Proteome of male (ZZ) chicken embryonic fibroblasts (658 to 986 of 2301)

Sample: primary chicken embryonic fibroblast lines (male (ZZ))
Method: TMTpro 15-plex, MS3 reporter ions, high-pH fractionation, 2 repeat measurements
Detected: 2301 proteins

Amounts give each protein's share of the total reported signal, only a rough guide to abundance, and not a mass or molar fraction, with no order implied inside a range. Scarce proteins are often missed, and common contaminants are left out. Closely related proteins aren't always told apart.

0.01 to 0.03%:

| Gene | Protein id | Protein name |
| --- | --- | --- |
| A0A8V1A741 | A0A8V1A741 | Signal peptidase complex subunit 1 |
| A0A8V1AK17 | A0A8V1AK17 | Myosin motor domain-containing protein |
| ABCC1 | A0A8V0ZLX1 | ABC-type glutathione-S-conjugate transporter |
| ABCE1 | A0A8V0XQE6 | submitted name: ATP binding cassette subfamily E member 1 |
| ACACA | A0A8V1AND2 | acetyl-CoA carboxylase |
| ACAT1 | A0A8V0XE68 | submitted name: Acetyl-CoA acetyltransferase 1 |
| ACTR1A | Q5ZM58 | submitted name: ARP1 actin-related A, centractin alpha |
| ADSL | P21265 | Adenylosuccinate lyase |
| AHCYL2 | A0A8V0XM35 | submitted name: Adenosylhomocysteinase like 2 |
| AHNAK2 | A0A8V0ZIT5 | submitted name: Uncharacterized protein |
| AHSA1 | E1C123 | submitted name: Activator of HSP90 ATPase activity 1 |
| AK2 | A0A8V0Z310 | Adenylate kinase 2, mitochondrial |
| AKR1A1 | A0A8V1A5L2 | alcohol dehydrogenase (NADP(+)) |
| AKR1B1 | A0A8V0YJV4 | submitted name: Aldo-keto reductase family 1, member B10 (aldose reductase) |
| ALDH1L2 | A0A8V0YC05 | 10-formyltetrahydrofolate dehydrogenase |
| ALDH2 | A0A8V1ABW8 | submitted name: Aldehyde dehydrogenase 2 family (mitochondrial) |
| ALDH7A1 | A0A8V0X4A6 | aldehyde dehydrogenase (NAD(+)) |
| ALDH9A1 | A0A8V0Y9P9 | submitted name: Aldehyde dehydrogenase 9 family member A1 |
| ALYREF | E1C2L5 | submitted name: Aly/REF export factor |
| AP2A2 | A0A1D5NV94 | AP-2 complex subunit alpha |
| AP3D1 | A0A8V1AAZ3 | submitted name: Adaptor related protein complex 3 subunit delta 1 |
| APPL2 | A0A8V0YBR8 | submitted name: Adaptor protein, phosphotyrosine interacting with PH domain and leucine zipper 2 |
| ARCN1 | Q5ZL57 | Coatomer subunit delta |
| ARFGAP1 | A0A8V0ZYJ0 | submitted name: ADP ribosylation factor GTPase activating protein 1 |
| ARFGAP3 | A0A8V0YGP1 | submitted name: ADP ribosylation factor GTPase activating protein 3 |
| ARFIP1 | A0A1D5P997 | submitted name: ADP ribosylation factor interacting protein 1 |
| ARHGDIA | F1P3P3 | submitted name: Rho GDP dissociation inhibitor alpha |
| ARPC1B | A0A8V0ZJA4 | submitted name: Actin related protein 2/3 complex subunit 1B |
| ARPC4 | A0A8V0ZKK9 | Actin-related protein 2/3 complex subunit 4 |
| ATP5O | A0A8V0Y9X9 | ATP synthase subunit O, mitochondrial |
| ATP6V1A | F1NBW2 | H(+)-transporting two-sector ATPase |
| ATP6V1B2 | A0A1D5PP57 | Vacuolar proton pump subunit B |
| BAIAP2L1 | A0A8V0ZG68 | submitted name: BAI1 associated protein 2 like 1 |
| BLMH | A0A8V1AEU4 | Bleomycin hydrolase |
| C9orf64 | E1C455 | Queuosine salvage protein |
| CAD | A0A8V0Y085 | CAD protein |
| CAPRIN1 | Q5XNV3 | submitted name: Cell cycle associated protein 1 |
| CBX3 | A0A8V0XDL0 | submitted name: Chromobox 3 |
| CCAR1 | A0A8V0ZTK7 | submitted name: Cell division cycle and apoptosis regulator 1 |
| CDC37 | A0A8V0XA63 | Hsp90 co-chaperone Cdc37 |
| CDK1 | A0A8V0XY56 | submitted name: Cyclin dependent kinase 1 |
| CHD4 | A0A8V0ZGB8 | DNA helicase |
| CHMP2A | A0A1D5PCX2 | submitted name: Charged multivesicular body protein 2A |
| CHMP4B | A0A8V0ZZI5 | submitted name: Charged multivesicular body protein 4B |
| CKAP5 | A0A3Q2U985 | submitted name: Cytoskeleton associated protein 5 |
| CLIP2 | A0A8V1AJZ4 | submitted name: CAP-Gly domain containing linker protein 2 |
| CNBP | A0A8V1AB65 | submitted name: CCHC-type zinc finger nucleic acid binding protein |
| CNN1 | P26932 | Calponin-1 |
| CNOT1 | A0A8V0ZE30 | submitted name: CCR4-NOT transcription complex subunit 1 |
| COBLL1 | A0A8V1A8V7 | submitted name: Cordon-bleu WH2 repeat protein like 1 |
| COMP | A0A8V1AFJ0 | Cartilage oligomeric matrix protein |
| COPE | A0A8V1AHU1 | Coatomer subunit epsilon |
| COPS2 | E1C3U6 | submitted name: COP9 signalosome subunit 2 |
| COX7C | R4GLP0 | submitted name: Cytochrome c oxidase subunit 7C |
| CSK | A0A8V0ZND5 | Tyrosine-protein kinase |
| CTBP1 | A0A8V0YVU5 | submitted name: C-terminal binding protein 1 |
| CTNNA2 | A0A8V0Z4L2 | submitted name: Catenin alpha 2 |
| CTSA | A0A8V0YMN1 | submitted name: Cathepsin A |
| CYB5B | Q5ZI85 | submitted name: Cytochrome b5 type B |
| DCTN4 | E1BQQ5 | Dynactin subunit 4 |
| DDX19 | A0A8V0ZEN5 | RNA helicase |
| DDX46 | E1BSC0 | ATP-dependent RNA helicase |
| DDX6 | A0A8V0ZUR5 | RNA helicase |
| DHCR7 | A0A8V0ZGK4 | submitted name: 7-dehydrocholesterol reductase |
| DHX15 | F1NHI3 | RNA helicase |
| DLD | A0A8V0Y1C8 | Dihydrolipoyl dehydrogenase |
| DNAJA2 | Q5ZIZ7 | submitted name: DnaJ heat shock protein family (Hsp40) member A2 |
| DNAJB4 | F1NKV0 | submitted name: DnaJ heat shock protein family (Hsp40) member B4 |
| DNAJB6 | A0A8V1A5H2 | submitted name: DnaJ heat shock protein family (Hsp40) member B6 |
| DNAJC10 | A0A8V0ZPK3 | DnaJ homolog subfamily C member 10 |
| EDC4 | A0A1D5P1Q3 | Enhancer of mRNA-decapping protein 4 |
| EDF1 | Q5ZMC0 | Endothelial differentiation-related factor 1 homolog |
| EEF1E1 | A0A8V0YGI8 | submitted name: Eukaryotic translation elongation factor 1 epsilon 1 |
| EFTUD2 | Q5F3X4 | 116 kDa U5 small nuclear ribonucleoprotein component |
| EIF2B | Q9DEQ6 | submitted name: Eukaryote initiation factor 2 beta |
| EIF2S1 | Q5ZLX2 | Eukaryotic translation initiation factor 2 subunit 1 |
| EIF2S3 | F1NPF0 | protein-synthesizing GTPase |
| EIF3D | F1NCE1 | Eukaryotic translation initiation factor 3 subunit D |
| EIF3F | A0A8V0ZBR5 | Eukaryotic translation initiation factor 3 subunit F |
| EIF3K | A0A8V0Y9X1 | Eukaryotic translation initiation factor 3 subunit K |
| EIF5 | Q5ZIE0 | Eukaryotic translation initiation factor 5 |
| EML1 | A0A8V0YPQ2 | submitted name: EMAP like 1 |
| ENDOD1 | A0A8V0Y2I3 | submitted name: Endonuclease domain containing 1 |
| EPHA2 | A0A8V0YWW2 | receptor protein-tyrosine kinase |
| ERLIN2 | A0A8V0Z236 | submitted name: ER lipid raft associated 2 |
| ETFA | A0A8V1A376 | Electron transfer flavoprotein subunit alpha |
| FHL1 | A0A8V0YQA1 | submitted name: Four and a half LIM domains 1 |
| FKBP5 | A0A8V1AE18 | peptidylprolyl isomerase |
| FLOT2 | A0A8V1AMJ3 | Flotillin |
| FUBP3 | A0A3Q2TU83 | submitted name: Far upstream element binding protein 3 |
| FXR1 | A0A8V0YXD7 | submitted name: FMR1 autosomal homolog 1 |
| GLB1 | A0A8V0YZJ3 | Beta-galactosidase |
| GLO1 | A0A1L1RZK1 | Lactoylglutathione lyase |
| GMPPA | F1NYN9 | submitted name: GDP-mannose pyrophosphorylase A |
| GNA11 | Q71RI7 | submitted name: G protein subunit alpha 11 |
| GOLGA2 | A0A8V1AJE2 | Golgin subfamily A conserved domain-containing protein |
| GOLGA3 | A0A8V0ZGC2 | submitted name: Golgin A3 |
| GPX7 | A0A8V1A541 | Glutathione peroxidase |
| GSTM2 | A0A8V1AHJ8 | Glutathione S-transferase |
| GULP1 | A0A3Q2U954 | submitted name: GULP PTB domain containing engulfment adaptor 1 |
| HADHB | A0A8V0YB71 | Trifunctional enzyme subunit beta, mitochondrial |
| HARS1 | A0A8V0YJZ5 | histidine--tRNA ligase |
| HMBS | A0A8V0ZS97 | hydroxymethylbilane synthase |
| HMGB3 | A0A8V0YD20 | submitted name: High mobility group box 3 |
| HMGN1 | A0A8V0YDY2 | submitted name: High mobility group nucleosome binding domain 1 |
| HMOX1 | A0A8V0YK13 | heme oxygenase (biliverdin-producing) |
| HNRNPR | A0A8V0YGA1 | submitted name: Heteroous nuclear ribonucleoprotein R |
| HPCAL1 | P42324 | Hippocalcin-like protein 1 |
| HSD17B10 | A0A8V0X2T8 | submitted name: Hydroxysteroid 17-beta dehydrogenase 10 |
| HSD17B12 | A0A8V0ZBE0 | submitted name: Hydroxysteroid 17-beta dehydrogenase 12 |
| HSDL2 | A0A8V0XTZ1 | submitted name: Hydroxysteroid dehydrogenase like 2 |
| HSPA12A | A0A8V0ZPS2 | submitted name: Heat shock protein family A (Hsp70) member 12A |
| IDE | A0A8V0ZI42 | submitted name: Insulin degrading enzyme |
| ILK | Q9DF58 | Scaffold protein ILK |
| IMPA1 | A0A8V0XJA5 | Inositol-1-monophosphatase |
| IMPDH2 | A0A1D5PSI2 | Inosine-5'-monophosphate dehydrogenase |
| Itga5 | X2C5I8 | submitted name: Integrin alpha 5 |
| ITGB5 | A0A8V0Z5G5 | Integrin beta |
| ITPA | A0A8V0YLK0 | Inosine triphosphate pyrophosphatase |
| KIF5C | A0A8V0Y2L6 | Kinesin-like protein |
| LAMP1 | P05300 | Lysosome-associated membrane glycoprotein 1 |
| LARP1 | A0A8V0Z015 | submitted name: La ribonucleoprotein 1, translational regulator |
| LEMD2 | A0A8V1AFN1 | submitted name: LEM domain nuclear envelope protein 2 |
| LETM1 | A0A8V0Z0A8 | Mitochondrial proton/calcium exchanger protein |
| LOC101749377 | A0A8V0Y526 | submitted name: Heterogeneous nuclear ribonucleoprotein L |
| LOC107049174 | A0A8V0YSC8 | Golgi phosphoprotein 3 |
| LOC107049543 | A0A8V0ZEG5 | submitted name: Purine rich element binding protein B |
| LOC107050620 | A0A8V0X3G7 | CWF21 domain-containing protein |
| LOC107050662 | A0A8V0Y2J6 | submitted name: Proteasome 26S subunit, non-ATPase 8 |
| LOC107055444 | A0A8V0YF44 | Activated RNA polymerase II transcriptional coactivator p15 |
| LOC107056280 | A0A8V0XU93 | ADF-H domain-containing protein |
| LOC121107546 | A0A8V1ABP6 | Protein S100-A10 |
| LOC121109863 | A0A8V0XU44 | submitted name: Epiplakin 1 |
| LOC425607 | A0A8V1AI52 | submitted name: Collagen beta(1-O)galactosyltransferase 1 |
| LOC772071 | A0A8V0YTK5 | Prefoldin subunit 3 |
| LRRC59 | F1NU90 | submitted name: Leucine rich repeat containing 59 |
| LSM12 | Q5ZML5 | Protein LSM12 |
| LSS | A0A8V0YMK4 | Terpene cyclase/mutase family member |
| LYPLA1 | A0A1D5P263 | palmitoyl-protein hydrolase |
| LZTFL1 | A0A8V0Z0Y9 | Leucine zipper transcription factor-like protein 1 |
| MANF | E1C9J2 | submitted name: Mesencephalic astrocyte derived neurotrophic factor |
| MAP1S | A0A8V1AF10 | submitted name: Microtubule associated protein 1S |
| MAPK3 | Q8UWG6 | Mitogen-activated protein kinase |
| MAPRE2 | A0A8V0XGU9 | submitted name: Microtubule associated protein RP/EB family member 2 |
| MAT2L2 | A0A8V0ZC18 | S-adenosylmethionine synthase |
| ME1 | A0A8V0XF04 | Malic enzyme |
| MFGE8 | E1C0K5 | submitted name: Milk fat globule EGF and factor V/VIII domain containing |
| MPRIP | A0A8V0ZS46 | submitted name: Myosin phosphatase Rho interacting protein |
| MRC2 | A0A8V0ZTV9 | submitted name: Mannose receptor C type 2 |
| MRI1 | A0A8V0XJU7 | Methylthioribose-1-phosphate isomerase |
| MRPL12 | A0A8V1ALS2 | submitted name: Mitochondrial ribosomal protein L12 |
| MTHFD1L | A0A8V0XSP4 | formate--tetrahydrofolate ligase |
| MTHFD2 | A0A8V0ZFE6 | methenyltetrahydrofolate cyclohydrolase |
| MYL9 | A0A8V0ZKF9 | submitted name: Myosin, light chain 9, regulatory |
| MYO1B | A0A8V0YUG2 | submitted name: Myosin IB |
| MYO5A | A0A8V0ZMI2 | submitted name: Myosin VA |
| MYO6 | Q9I8D1 | Unconventional myosin-VI |
| NAMPTP1 | A0A8V0Y502 | Nicotinamide phosphoribosyltransferase |
| NAPA | A0A1D5NV75 | submitted name: NSF attachment protein alpha |
| NAPG | E1BWS2 | submitted name: NSF attachment protein gamma |
| NASP | A0A8V1A5R8 | submitted name: Nuclear autoantigenic sperm protein |
| NCBP1 | A0A8V0Y4C8 | submitted name: Nuclear cap binding protein subunit 1 |
| NCLN | A0A8V1A7C5 | Nicalin |
| NDUFA2 | A0A8V0YC52 | NADH dehydrogenase [ubiquinone] 1 alpha subcomplex subunit 2 |
| NDUFS1 | A0A8V1AA37 | NADH-ubiquinone oxidoreductase 75 kDa subunit, mitochondrial |
| NDUFS2 | A0A8V1AEY5 | NADH dehydrogenase [ubiquinone] iron-sulfur protein 2, mitochondrial |
| NEU3 | A0A8V0XAM8 | Signal peptidase complex subunit 2 |
| NME3 | A0A8V0Z6S4 | Nucleoside diphosphate kinase |
| NONO | A0A8V0YZ19 | submitted name: Non-POU domain containing, octamer-binding |
| NOP2 | A0A8V0ZNS4 | submitted name: NOP2 nucleolar protein |
| NPEPL1 | F1NSZ4 | submitted name: Aminopeptidase like 1 |
| NT5C1B | F1NV37 | submitted name: 5'-nucleotidase, cytosolic IB |
| NUCKS1 | A0A8V1A6V5 | submitted name: Nuclear casein kinase and cyclin dependent kinase substrate 1 |
| NUP153 | A0A8V0YGY2 | submitted name: Nucleoporin 153 |
| OGDH | A0A8V0Z715 | oxoglutarate dehydrogenase (succinyl-transferring) |
| OSBP | A0A8V0ZKA8 | Oxysterol-binding protein |
| OSTF1 | A0A8V0YS95 | submitted name: Osteoclast stimulating factor 1 |
| OTUB1 | A0A8V0X5G9 | ubiquitinyl hydrolase 1 |
| PACSIN3 | A0A3Q2TZM7 | submitted name: Protein kinase C and casein kinase substrate in neurons 3 |
| PAFAH1B1 | Q9PTR5 | Lissencephaly-1 homolog |
| PARVA | A0A8V0ZN45 | submitted name: Parvin alpha |
| PARVB | A0A8V0YLM1 | submitted name: Parvin beta |
| PDHA2 | A0A1D5PEH3 | Pyruvate dehydrogenase E1 component subunit alpha |
| PDHB | A0A1D5P1U2 | Pyruvate dehydrogenase E1 component subunit beta |
| PDLIM4 | Q9PW72 | PDZ and LIM domain protein 4 |
| PDLIM7 | Q679P3 | PDZ and LIM domain protein 7 |
| PGLS | A0A8V0XIK3 | 6-phosphogluconolactonase |
| PIGT | F1P2G6 | submitted name: Phosphatidylinositol glycan anchor biosynthesis class T |
| PIK3C2A | A0A8V0ZLS9 | submitted name: Phosphatidylinositol-4-phosphate 3-kinase catalytic subunit type 2 alpha |
| PITRM1 | A0A8V0XRX1 | Pitrilysin metalloproteinase 1 |
| PPA1 | A0A8V0ZE88 | inorganic diphosphatase |
| PPM1G | A0A8V0Y864 | submitted name: Protein phosphatase, Mg2+/Mn2+ dependent 1G |
| PPP1CB | P62207 | Serine/threonine-protein phosphatase PP1-beta catalytic subunit |
| PREP | A0A8V0YJW4 | Prolyl endopeptidase |
| prmt1 | A0A292SXQ0 | submitted name: Arginine methyltransferase 1 variant 2 |
| PRMT5 | A0A8V0XFI7 | Protein arginine N-methyltransferase 5 |
| PRPF19 | A0A1D5PZS0 | Pre-mRNA-processing factor 19 |
| PRPF6 | A0A8V0ZIL6 | Pre-mRNA-processing factor 6 |
| PRRC1 | A0A8V0YIC2 | submitted name: Proline rich coiled-coil 1 |
| PSAT1 | A0A8V0YSF7 | Phosphoserine aminotransferase |
| PSMA3 | Q5ZLI2 | Proteasome subunit alpha type |
| PSMA6 | A0A8V0XRD5 | Proteasome subunit alpha type |
| PSMB1 | A0A8V0XWA8 | Proteasome subunit beta |
| PSMB2 | R4GLB3 | Proteasome subunit beta |
| PSMC1 | A0A8V0Z3K2 | submitted name: Proteasome 26S subunit, ATPase 1 |
| PSMC3 | A0A8V0ZHA5 | submitted name: Proteasome 26S subunit, ATPase 3 |
| PSMD12 | F1NPQ0 | submitted name: Proteasome 26S subunit, non-ATPase 12 |
| PSMD13 | A0A8V0ZMC0 | 26S proteasome non-ATPase regulatory subunit 13 |
| PSMD14 | E1C6N0 | submitted name: Proteasome 26S subunit, non-ATPase 14 |
| PSMD4 | A0A8V1AF05 | submitted name: Proteasome 26S subunit, non-ATPase 4 |
| PSMD5 | A0A8V1AGU4 | 26S proteasome non-ATPase regulatory subunit 5 |
| PSMD6 | A0A8V0Z6E1 | submitted name: Proteasome 26S subunit, non-ATPase 6 |
| PTGES3 | A0A8V1A6B9 | Prostaglandin E synthase 3 |
| PTK2 | A0A8V0Y9A0 | non-specific protein-tyrosine kinase |
| PTK7 | A0A8V0Z6S8 | submitted name: Protein tyrosine kinase 7 (inactive) |
| PTPA | A0A8V1ALG1 | Serine/threonine-protein phosphatase 2A activator |
| PTPN12 | A0A8V0Y5X8 | protein-tyrosine-phosphatase |
| PUF60 | A0A8V0XZS1 | submitted name: Poly(U) binding splicing factor 60 |
| Q2UZR2 | Q2UZR2 | submitted name: Phosphoglucomutase 1 |
| Q49B65 | Q49B65 | submitted name: EF hand-containing protein 1 |
| Q90740 | Q90740 | submitted name: Alpha-tropomyosin |
| Q90Y34 | Q90Y34 | Superoxide dismutase |
| RAB14 | Q5ZKU5 | Ras-related protein Rab-14 |
| RAB35 | A0A8V0ZG00 | submitted name: RAB35, member RAS onco family |
| RAB43 | A0A8V1AE09 | submitted name: RAB43, member RAS onco family |
| RAC1 | A0A8V0Z8U4 | submitted name: Ras-related C3 botulinum toxin substrate 1 (rho family, small GTP binding protein Rac1) |
| RAE1 | A0A8V0YXB8 | submitted name: Ribonucleic acid export 1 |
| RAI14 | A0A8V0YIA7 | submitted name: Retinoic acid induced 14 |
| RALA | A0A1D5P1T0 | submitted name: RAS like proto-oncogene A |
| RBM12 | A0A1D5PFX6 | submitted name: RNA binding motif protein 12 |
| RBM25 | A0A8V0ZFJ7 | submitted name: RNA binding motif protein 25 |
| RBMS2 | A0A8V1A1F0 | submitted name: RNA binding motif single stranded interacting protein 2 |
| RCJMB04_11p16 | Q5ZKB0 | Uncharacterized protein |
| RCJMB04_14i9 | Q5ZJX9 | Proteasome subunit alpha type |
| RCJMB04_19c24 | Q5ZJD2 | Ran-GTPase activating protein 1 C-terminal domain-containing protein |
| RCJMB04_19o8 | Q5ZJ93 | Long-chain specific acyl-CoA dehydrogenase, mitochondrial |
| RCJMB04_1k19 | Q5ZML8 | RRM domain-containing protein |
| RCJMB04_22n3 | Q5ZIY2 | Phosphatidylinositol transfer protein beta isoform |
| RCJMB04_27j6 | Q5ZIE2 | Eukaryotic translation initiation factor 4C |
| RCJMB04_28g18 | Q5F386 | Nuclear pore complex protein Nup93 |
| RCJMB04_2d7 | Q5ZMF6 | Histidine kinase/HSP90-like ATPase domain-containing protein |
| RCJMB04_4l9 | Q5ZLV5 | Peptidase M20 dimerisation domain-containing protein |
| RCJMB04_7d16 | Q5ZL86 | Rap1 GTPase-GDP dissociation stimulator 1 |
| RCJMB04_9o2 | Q5ZKN6 | Rab proteins geranylgeranyltransferase component A |
| RHOC | A0A8V1AC43 | submitted name: Ras homolog family member C |
| RNPS1 | E1BV45 | submitted name: RNA binding protein with serine rich domain 1 |
| RPL27 | A0A8V0ZNA1 | 60S ribosomal protein L27 |
| RPL34 | A0A8V0XI58 | 60S ribosomal protein L34 |
| RPL37A | A0A8V0ZA25 | submitted name: Ribosomal protein L37a |
| RPL38 | E1BU66 | 60S ribosomal protein L38 |
| RPS14 | Q5ZHW8 | submitted name: Ribosomal protein S14 |
| RPS15A | A0A3Q3A7P6 | 40S ribosomal protein S15a |
| RPS28 | A0A3Q2U825 | 40S ribosomal protein S28 |
| RPS6KA3 | A0A1D5NWT4 | Ribosomal protein S6 kinase |
| RRAS | Q5ZIW8 | submitted name: Related RAS viral (r-ras) onco homolog |
| RRP12 | A0A8V0Z8M3 | submitted name: Ribosomal RNA processing 12 homolog |
| RSU1 | A0A8V0XHI1 | submitted name: Ras suppressor protein 1 |
| RTCB | F1NYI3 | RNA-splicing ligase RtcB homolog |
| SAE1 | A0A8V0Y3F7 | submitted name: SUMO1 activating enzyme subunit 1 |
| SARNP | Q5ZLP5 | submitted name: SAP domain containing ribonucleoprotein |
| SCFD1 | A0A8V0XM02 | submitted name: Sec1 family domain containing 1 |
| SDC2 | A0A8V0YBA2 | Syndecan |
| SDHA | A0A8V0XRG9 | Succinate dehydrogenase [ubiquinone] flavoprotein subunit, mitochondrial |
| SEC16A | A0A8V1A7G0 | Protein transport protein sec16 |
| SEC23IP | A0A8V0XG70 | submitted name: SEC23 interacting protein |
| SEC61B | F1NWX7 | Protein transport protein Sec61 subunit beta |
| SEPHS1 | A0A8V0XGX5 | selenide, water dikinase |
| SERBP1 | A0A8V1A031 | submitted name: SERPINE1 mRNA binding protein 1 |
| SF2 | Q9W7P7 | Complement component 1 Q subcomponent-binding protein, mitochondrial |
| SGCD | A0A8V0YKU9 | submitted name: Sarcoglycan delta |
| SIPA1L1 | A0A8V0ZPU5 | submitted name: Signal induced proliferation associated 1 like 1 |
| SKP1 | A0A8V0YMA2 | S-phase kinase-associated protein 1 |
| SLC1A4 | E1BRV6 | Amino acid transporter |
| SLC25A1 | A0A8V0ZCP8 | submitted name: Solute carrier family 25 member 1 |
| SLC27A4 | A0A8V1ABS5 | submitted name: Solute carrier family 27 member 4 |
| SMC2 | A0A8V0XV75 | Structural maintenance of chromosomes protein |
| SMC4 | A0A8V0X9N5 | Structural maintenance of chromosomes protein |
| SMTN | A0A8V0ZU10 | submitted name: Smoothelin |
| SNRPA1 | F1NAC8 | submitted name: Small nuclear ribonucleoprotein A' |
| SNX12 | A0A1D5PK63 | submitted name: Sorting nexin 12 |
| SPTLC1 | A0A8V0Y257 | submitted name: Serine palmitoyltransferase long chain base subunit 1 |
| SRP72 | A0A8V0XLE4 | Signal recognition particle subunit SRP72 |
| SRPRA | A0A8V0ZYL0 | submitted name: SRP receptor alpha subunit |
| SRSF1 | Q5ZML3 | Serine/arginine-rich splicing factor 1 |
| SRSF3 | E1C8Y9 | submitted name: Serine and arginine rich splicing factor 3 |
| SRSF7L | A0A8V0YT84 | submitted name: Serine and arginine rich splicing factor 7 like |
| SSU72 | Q5ZJQ7 | RNA polymerase II subunit A C-terminal domain phosphatase SSU72 |
| ST13P5 | A0A8V0YGQ5 | submitted name: Suppression of tumorigenicity 13 (colon carcinoma) (Hsp70 interacting protein) pseudo 5 |
| STXBP1 | A0A1D5PHU2 | submitted name: Syntaxin binding protein 1 |
| SUMO1 | A0A8V0ZWF7 | submitted name: Small ubiquitin-like modifier 1 |
| SUMO2 | A0A8V1ALR1 | submitted name: Small ubiquitin-like modifier 2 |
| SVIL | A0A8V0XIG3 | submitted name: Supervillin |
| SWAP70 | A0A8V0ZNS0 | submitted name: Switching B cell complex subunit SWAP70 |
| TBL2 | A0A8V1AMI7 | submitted name: Transducin beta like 2 |
| TCEB1 | Q5ZJT7 | Elongin-C |
| TCOF1 | A0A8V0YL15 | submitted name: Treacle ribosome biosis factor 1 |
| TFRC | A0A8V0YJE5 | Transferrin receptor protein 1 |
| THBS2 | A0A8V0XKJ2 | submitted name: Thrombospondin 2 |
| TIMM8A | F1NIC5 | Mitochondrial import inner membrane translocase subunit |
| TMED7 | Q5ZLF6 | submitted name: Transmembrane p24 trafficking protein 7 |
| TMEM2 | F1NJD8 | hyaluronoglucosaminidase |
| TMEM214 | A0A8V0XVN2 | submitted name: Transmembrane protein 214 |
| TNC | A0A8V1AI36 | submitted name: Tenascin C |
| TNPO1 | A0A8V0YCW3 | submitted name: Transportin 1 |
| TOMM70 | F1NNH9 | submitted name: Translocase of outer mitochondrial membrane 70 |
| TPD52 | A0A8V0XME1 | submitted name: Tumor protein D52 |
| TUFM | A0A1X9WEL5 | Elongation factor Tu |
| TXNRD3 | A0A8V0ZNY0 | thioredoxin-disulfide reductase |
| UBA5 | A0A8V0Z9M9 | Ubiquitin-like modifier-activating enzyme 5 |
| UBAP2 | A0A8V0YHU8 | submitted name: Ubiquitin associated protein 2 |
| UCHL3 | A0A1L1RXA3 | Ubiquitin carboxyl-terminal hydrolase |
| UFL1 | A0A8V0XGP6 | E3 UFM1-protein ligase 1 |
| UGGT2 | A0A8V0XQS7 | submitted name: UDP-glucose glycoprotein glucosyltransferase 2 |
| UMPS | A0A8V0ZCP5 | Uridine 5'-monophosphate synthase |
| UPF1 | A0A8V1AHU8 | submitted name: UPF1 RNA helicase and ATPase |
| UQCRC2 | A0A8V0YZL1 | submitted name: Ubiquinol-cytochrome c reductase core protein 2 |
| USO1 | A0A8V0XD01 | submitted name: USO1 vesicle transport factor |
| USP10 | A0A8V0XYS5 | Ubiquitin carboxyl-terminal hydrolase |
| VAMP3 | F1P4I3 | submitted name: Vesicle-associated membrane protein 3 |
| VAPB | F1NSW0 | submitted name: VAMP associated protein B and C |
| VPS26A | A0A8V0ZRW8 | submitted name: VPS26, retromer complex component A |
| VPS4B | A0A8V0Y6A4 | vesicle-fusing ATPase |
| VRK1 | A0A8V0YTL9 | submitted name: VRK serine/threonine kinase 1 |
| WDR44 | A0A8V0YV63 | WD repeat-containing protein 44 |
| XPO1 | A0A1D5P8H7 | submitted name: Exportin 1 |
| YKT6 | A0A1D5PH43 | submitted name: YKT6 v-SNARE homolog (S. cerevisiae) |
| YWHAB | Q5ZLQ6 | 14-3-3 protein beta/alpha |
| ZNF207 | A0A8V1AJG1 | submitted name: Zinc finger protein 207 |
| ZNF462 | A0A8V0YNC3 | submitted name: Zinc finger protein 462 |